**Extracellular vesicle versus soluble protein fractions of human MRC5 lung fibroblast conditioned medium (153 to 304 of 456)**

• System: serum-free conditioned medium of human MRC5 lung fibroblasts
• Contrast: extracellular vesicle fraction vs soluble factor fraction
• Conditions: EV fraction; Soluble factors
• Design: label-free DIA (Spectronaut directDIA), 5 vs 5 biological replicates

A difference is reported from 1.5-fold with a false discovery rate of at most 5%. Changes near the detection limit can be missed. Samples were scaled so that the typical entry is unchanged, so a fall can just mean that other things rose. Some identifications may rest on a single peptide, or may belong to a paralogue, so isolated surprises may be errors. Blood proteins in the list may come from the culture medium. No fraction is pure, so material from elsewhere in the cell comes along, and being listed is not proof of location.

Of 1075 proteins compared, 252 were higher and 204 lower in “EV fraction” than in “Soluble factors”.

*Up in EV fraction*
Small ribosomal subunit protein eS7 (RPS7) [P62081]: 13×, 2/2 agree, q=0.01; EGF-like repeat and discoidin I-like domain-containing protein 3 (EDIL3) [O43854]: 13×, 5/5 agree, q=0.0002; Trans-Golgi network integral membrane protein 2 (TGOLN2) [O43493]: 13×, 5/5 agree, q=0.001; Collagen alpha-1(I) chain (COL1A1) [P02452]: 13×, 5/5 agree, q=0.002; Basement membrane-specific heparan sulfate proteoglycan core protein (HSPG2) [P98160]: 12×, 5/5 agree, q=0.0002; Polyubiquitin-B (UBB/UBC/RPS27A/…) [P0CG47]: 12×, 5/5 agree, q=1e-05; Collagen alpha-1(XVIII) chain (COL18A1) [P39060]: 12×, 5/5 agree, q=5e-05; Cytosolic 10-formyltetrahydrofolate dehydrogenase (ALDH1L1) [O75891]: 12×, 2/2 agree, q=0.02; SEC23-interacting protein (SEC23IP) [Q9Y6Y8]: 12×, 2/2 agree, q=0.01; Beta-actin-like protein 2 (ACTBL2) [Q562R1]: 12×, 5/5 agree, q=0.02; Laminin subunit beta-1 (LAMB1) [P07942]: 12×, 5/5 agree, q=4e-05; MKI67 FHA domain-interacting nucleolar phosphoprotein (NIFK) [Q9BYG3]: 12×, 3/3 agree, q=0.03; Golgi-associated plant pathogenesis-related protein 1 (GLIPR2) [Q9H4G4]: 12×, 5/5 agree, q=0.0002; Lactadherin (MFGE8) [Q08431]: 11×, 5/5 agree, q=0.0001; Keratin, type I cytoskeletal 19 (KRT19) [P08727]: 11×, 5/5 agree, q=0.001; Integrin alpha-2 (ITGA2) [P17301]: 11×, 5/5 agree, q=0.0004; Fatty acid-binding protein 5 (FABP5) [Q01469]: 11×, 5/5 agree, q=0.008.
Laminin subunit gamma-1 (LAMC1) [P11047]: 11×, 5/5 agree, q=3e-05; Serine/arginine-rich splicing factor 2 (SRSF2) [Q01130]: 11×, 3/3 agree, q=0.03; 3-ketoacyl-CoA thiolase, mitochondrial (ACAA2) [P42765]: 11×, 2/2 agree, q=0.002; Basigin (BSG) [P35613]: 10×, 5/5 agree, q=0.0002; Guanine nucleotide-binding protein G(i) subunit alpha-2 (GNAI2) [P04899]: 10×, 5/5 agree, q=0.006; Aminopeptidase N (ANPEP) [P15144]: 10×, 5/5 agree, q=0.0003; Lysosome-associated membrane glycoprotein 1 (LAMP1) [P11279]: 9.5×, 5/5 agree, q=0.0001; Collagen alpha-1(XV) chain (COL15A1) [P39059]: 9.5×, 5/5 agree, q=3e-05; Plasma membrane calcium-transporting ATPase 4 (ATP2B4) [P23634]: 9.4×, 5/5 agree, q=0.0005; Complement factor B (CFB) [P00751]: 9.3×, 5/5 agree, q=0.01; E3 ubiquitin-protein ligase NEDD4-like (NEDD4L) [Q96PU5]: 9.1×, 3/3 agree, q=0.03; Programmed cell death 6-interacting protein (PDCD6IP) [Q8WUM4]: 9×, 5/5 agree, q=5e-05; CD59 glycoprotein (CD59) [P13987]: 8.9×, 5/5 agree, q=0.0005; Histone H3.2 (H3C15) [Q71DI3]: 8.9×, 5/5 agree, q=0.0002; Disintegrin and metalloproteinase domain-containing protein 9 (ADAM9) [Q13443]: 8.8×, 5/5 agree, q=0.0003; Lysosome-associated membrane glycoprotein 2 (LAMP2) [P13473]: 8.8×, 5/5 agree, q=8e-05; EH domain-containing protein 4 (EHD4) [Q9H223]: 8.7×, 2/2 agree, q=0.02.
Putative protein-lysine deacylase ABHD14B (ABHD14B) [Q96IU4]: 8.5×, 2/2 agree, q=0.02; Histone H4 (H4C1) [P62805]: 8.4×, 5/5 agree, q=0.0002; Tumor susceptibility gene 101 protein (TSG101) [Q99816]: 8.3×, 5/5 agree, q=0.006; Ras-related protein Rap-1A (RAP1A) [P62834]: 8.2×, 5/5 agree, q=0.0005; Guanine nucleotide-binding protein G(I)/G(S)/G(T) subunit beta-1 (GNB1) [P62873]: 8.2×, 5/5 agree, q=0.0001; Collagen alpha-1(III) chain (COL3A1) [P02461]: 8.2×, 5/5 agree, q=0.0007; Vesicle-associated membrane protein 3 (VAMP3) [Q15836]: 8×, 5/5 agree, q=0.001; Annexin A11 (ANXA11) [P50995]: 8×, 5/5 agree, q=0.002; Reticulon-4 (RTN4) [Q9NQC3]: 7.9×, 5/5 agree, q=0.0001; Nuclear mitotic apparatus protein 1 (NUMA1) [Q14980]: 7.9×, 5/5 agree, q=0.004; Syndecan-2 (SDC2) [P34741]: 7.8×, 4/4 agree, q=0.02; Ras-related protein Rab-8B (RAB8B) [Q92930]: 7.7×, 2/2 agree, q=0.02; Methionine--tRNA ligase, cytoplasmic (MARS1) [P56192]: 7.7×, 3/3 agree, q=0.02; Inositol-3-phosphate synthase 1 (ISYNA1) [Q9NPH2]: 7.7×, 5/5 agree, q=0.0002; CD99 antigen (CD99) [P14209]: 7.5×, 5/5 agree, q=0.002; Amino acid transporter heavy chain SLC3A2 (SLC3A2) [P08195]: 7.5×, 5/5 agree, q=0.0004; Proline-, glutamic acid- and leucine-rich protein 1 (PELP1) [Q8IZL8]: 7.2×, 3/3 agree, q=0.02.
Flotillin-1 (FLOT1) [O75955]: 7.2×, 5/5 agree, q=0.008; Thioredoxin (TXN) [P10599]: 7.1×, 5/5 agree, q=0.01; Ras-related protein Rab-5C (RAB5C) [P51148]: 7×, 5/5 agree, q=0.0004; Non-selective voltage-gated ion channel VDAC1 (VDAC1) [P21796]: 7×, 2/2 agree, q=0.03; Histone H2A type 2-B (H2AC21) [Q8IUE6]: 7×, 2/2 agree, q=0.03; Histone H2B type 1-K (H2BC12/H2BC12L/H2BC5/…) [O60814]: 6.9×, 4/4 agree, q=0.01; C-1-tetrahydrofolate synthase, cytoplasmic (MTHFD1) [P11586]: 6.9×, 5/5 agree, q=0.04; EH domain-containing protein 2 (EHD2) [Q9NZN4]: 6.9×, 5/5 agree, q=0.002; Nidogen-1 (NID1) [P14543]: 6.9×, 5/5 agree, q=6e-05; Unconventional myosin-Ic (MYO1C) [O00159]: 6.9×, 3/3 agree, q=0.004; Destrin (DSTN) [P60981]: 6.4×, 5/5 agree, q=0.002; Nidogen-2 (NID2) [Q14112]: 6.2×, 5/5 agree, q=0.0005; Serglycin (SRGN) [P10124]: 6.2×, 5/5 agree, q=0.0002; ATP synthase F(1) complex subunit alpha, mitochondrial (ATP5F1A) [P25705]: 6.1×, 5/5 agree, q=0.0008; Collagen alpha-1(II) chain (COL2A1) [P02458]: 5.9×, 5/5 agree, q=0.01; Myoferlin (MYOF) [Q9NZM1]: 5.6×, 5/5 agree, q=0.02; Aggrecan core protein (ACAN) [P16112]: 5.6×, 5/5 agree, q=0.01.
HLA class I histocompatibility antigen, B alpha chain (HLA-B) [P01889]: 5.5×, 4/4 agree, q=0.02; Membrane-associated progesterone receptor component 1 (PGRMC1) [O00264]: 5.5×, 3/3 agree, q=0.03; Collagen alpha-2(I) chain (COL1A2) [P08123]: 5.5×, 5/5 agree, q=0.002; Tubulin alpha-4A chain (TUBA4A) [P68366]: 5.5×, 4/4 agree, q=0.02; Pyridoxal kinase (PDXK) [O00764]: 5.3×, 2/2 agree, q=0.03; Peroxiredoxin-5, mitochondrial (PRDX5) [P30044]: 5.1×, 2/2 agree, q=0.01; Laminin subunit beta-2 (LAMB2) [P55268]: 5.1×, 5/5 agree, q=0.0004; Ras-related C3 botulinum toxin substrate 1 (RAC1) [P63000]: 5.1×, 5/5 agree, q=0.0004.

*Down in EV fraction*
Insulin-like growth factor-binding protein 7 (IGFBP7) [Q16270]: 6.3×, 3/3 agree, q=0.02; Plasma protease C1 inhibitor (SERPING1) [P05155]: 6.1×, 4/4 agree, q=0.0009; Lumican (LUM) [P51884]: 6.1×, 5/5 agree, q=0.02; CCN family member 2 (CCN2) [P29279]: 5.7×, 4/4 agree, q=0.002; Beta-hexosaminidase subunit beta (HEXB) [P07686]: 5.7×, 4/4 agree, q=0.001; Dipeptidyl peptidase 1 (CTSC) [P53634]: 5.7×, 2/2 agree, q=0.006; Cullin-associated NEDD8-dissociated protein 1 (CAND1) [Q86VP6]: 5.7×, 3/3 agree, q=0.0006; Actin-related protein 2/3 complex subunit 2 (ARPC2) [O15144]: 5.6×, 2/2 agree, q=0.002; Proteasome subunit alpha type-6 (PSMA6) [P60900]: 5.5×, 4/4 agree, q=0.002; Sushi repeat-containing protein SRPX2 (SRPX2) [O60687]: 5.4×, 2/2 agree, q=0.004; Heat shock protein HSP 90-beta (HSP90AB1) [P08238]: 5.4×, 5/5 agree, q=0.0005; Dipeptidyl peptidase 3 (DPP3) [Q9NY33]: 5.4×, 3/3 agree, q=0.004; Mannan-binding lectin serine protease 1 (MASP1) [P48740]: 5.3×, 3/3 agree, q=0.02; Receptor-type tyrosine-protein phosphatase F (PTPRF) [P10586]: 5.3×, 2/2 agree, q=0.02; Fructose-bisphosphate aldolase C (ALDOC) [P09972]: 5.3×, 5/5 agree, q=0.009; Cilia- and flagella-associated protein 100 (CFAP100) [Q494V2]: 5.2×, 5/5 agree, q=0.03; Adenylosuccinate lyase (ADSL) [P30566]: 5.2×, 3/3 agree, q=0.005; Lysyl oxidase homolog 2 (LOXL2) [Q9Y4K0]: 5.2×, 5/5 agree, q=0.003; Importin subunit beta-1 (KPNB1) [Q14974]: 5.2×, 5/5 agree, q=0.0002; Histidine--tRNA ligase, cytoplasmic (HARS1) [P12081]: 5.2×, 2/2 agree, q=0.008; Adipocyte enhancer-binding protein 1 (AEBP1) [Q8IUX7]: 5.2×, 5/5 agree, q=0.0003; Coronin-1C (CORO1C) [Q9ULV4]: 5.2×, 4/4 agree, q=0.002; Cysteine--tRNA ligase, cytoplasmic (CARS1) [P49589]: 5×, 2/2 agree, q=0.004.
Ubiquitin carboxyl-terminal hydrolase 14 (USP14) [P54578]: 5×, 2/2 agree, q=0.04; Proteasome subunit alpha type-1 (PSMA1) [P25786]: 5×, 5/5 agree, q=0.0006; Latent-transforming growth factor beta-binding protein 3 (LTBP3) [Q9NS15]: 5×, 4/4 agree, q=0.004; Neutral alpha-glucosidase AB (GANAB) [Q14697]: 5×, 5/5 agree, q=0.002; Tropomyosin alpha-4 chain (TPM4) [P67936]: 5×, 4/4 agree, q=0.004; Attractin (ATRN) [O75882]: 4.9×, 4/4 agree, q=0.006; Proteasome subunit beta type-6 (PSMB6) [P28072]: 4.8×, 5/5 agree, q=0.0003; Puromycin-sensitive aminopeptidase (NPEPPS) [P55786]: 4.8×, 4/4 agree, q=0.02; Proteasome subunit alpha type-5 (PSMA5) [P28066]: 4.8×, 5/5 agree, q=0.0003; Fibrillin-2 (FBN2) [P35556]: 4.8×, 5/5 agree, q=0.003; Transketolase (TKT) [P29401]: 4.8×, 4/4 agree, q=0.001; Prelamin-A/C (LMNA) [P02545]: 4.7×, 5/5 agree, q=0.002; Large ribosomal subunit protein uL11 (RPL12) [P30050]: 4.7×, 3/3 agree, q=0.02; Xaa-Pro dipeptidase (PEPD) [P12955]: 4.6×, 4/4 agree, q=0.0005; Macrophage colony-stimulating factor 1 (CSF1) [P09603]: 4.6×, 4/4 agree, q=0.01; Proteasome subunit alpha type-4 (PSMA4) [P25789]: 4.6×, 4/4 agree, q=0.003; Gremlin-1 (GREM1) [O60565]: 4.6×, 5/5 agree, q=0.01; Receptor-type tyrosine-protein phosphatase S (PTPRS) [Q13332]: 4.6×, 2/2 agree, q=0.04; Neogenin (NEO1) [Q92859]: 4.5×, 4/4 agree, q=0.008; Calcyclin-binding protein (CACYBP) [Q9HB71]: 4.5×, 4/4 agree, q=0.008; Phosphoacetylglucosamine mutase (PGM3) [O95394]: 4.5×, 3/3 agree, q=0.01; Fibrillin-1 (FBN1) [P35555]: 4.5×, 4/4 agree, q=0.006; 14-3-3 protein theta (YWHAQ) [P27348]: 4.4×, 5/5 agree, q=0.0008.
Gelsolin (GSN) [P06396]: 4.4×, 5/5 agree, q=0.007; Latent-transforming growth factor beta-binding protein 2 (LTBP2) [Q14767]: 4.4×, 5/5 agree, q=0.002; Synaptic vesicle membrane protein VAT-1 homolog (VAT1) [Q99536]: 4.3×, 4/4 agree, q=0.02; cGMP-specific 3',5'-cyclic phosphodiesterase (PDE5A) [O76074]: 4.3×, 2/2 agree, q=0.006; Glia-derived nexin (SERPINE2) [P07093]: 4.3×, 5/5 agree, q=0.02; Coronin-1B (CORO1B) [Q9BR76]: 4.2×, 2/2 agree, q=0.02; Proteasome subunit alpha type-2 (PSMA2) [P25787]: 4.2×, 4/4 agree, q=0.008; Vimentin (VIM) [P08670]: 4.2×, 5/5 agree, q=0.0008; Zinc finger protein basonuclin-2 (BNC2) [Q6ZN30]: 4.2×, 2/2 agree, q=0.02; Lysosomal alpha-glucosidase (GAA) [P10253]: 4.2×, 3/3 agree, q=0.02; Heat shock 70 kDa protein 13 (HSPA13) [P48723]: 4.2×, 2/2 agree, q=0.02; Endosialin (CD248) [Q9HCU0]: 4.1×, 5/5 agree, q=0.007; Alpha-1B-glycoprotein (A1BG) [P04217]: 4.1×, 3/3 agree, q=0.03; C-type mannose receptor 2 (MRC2) [Q9UBG0]: 4×, 4/4 agree, q=0.008; Tropomyosin alpha-3 chain (TPM3) [P06753]: 4×, 3/3 agree, q=0.03; Galectin-3 (LGALS3) [P17931]: 4×, 2/2 agree, q=0.03; Large ribosomal subunit protein uL10 (RPLP0) [P05388]: 4×, 5/5 agree, q=0.006; Beta-enolase (ENO3) [P13929]: 4×, 5/5 agree, q=0.008; Alpha-enolase (ENO1) [P06733]: 3.9×, 5/5 agree, q=0.007; Nucleophosmin (NPM1) [P06748]: 3.9×, 3/3 agree, q=0.006; Protein disulfide-isomerase A3 (PDIA3) [P30101]: 3.9×, 5/5 agree, q=0.008; Gamma-glutamyl hydrolase (GGH) [Q92820]: 3.9×, 2/2 agree, q=0.02; Annexin A5 (ANXA5) [P08758]: 3.9×, 5/5 agree, q=0.003.
Endoplasmic reticulum resident protein 44 (ERP44) [Q9BS26]: 3.9×, 2/2 agree, q=0.02; Neurogenic locus notch homolog protein 3 (NOTCH3) [Q9UM47]: 3.8×, 5/5 agree, q=0.04; Tripeptidyl-peptidase 1 (TPP1) [O14773]: 3.8×, 4/4 agree, q=0.005; General vesicular transport factor p115 (USO1) [O60763]: 3.8×, 3/3 agree, q=0.01; 6-phosphogluconate dehydrogenase, decarboxylating (PGD) [P52209]: 3.8×, 5/5 agree, q=0.02; Protein TFG (TFG) [Q92734]: 3.8×, 3/3 agree, q=0.01; Multifunctional procollagen lysine hydroxylase and glycosyltransferase LH3 (PLOD3) [O60568]: 3.6×, 5/5 agree, q=0.004.